PA3304 (Biotin_lipoyl_2 domain-containing protein), Pseudomonas aeruginosa

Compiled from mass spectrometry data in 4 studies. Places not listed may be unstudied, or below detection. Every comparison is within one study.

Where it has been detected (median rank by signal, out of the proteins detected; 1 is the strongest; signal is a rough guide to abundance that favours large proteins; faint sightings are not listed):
- cultured cells (Pseudomonas aeruginosa with Pseudomonas phage phiKZ); #2000 of 3300 (1 study)
- cultured cells; #2300 of 3900 (3 studies, 1800 to 2400)
- cultured cells (Pseudomonas aeruginosa with Pseudomonas phage WCHPA-P1); #2200 of 3400 (1 study)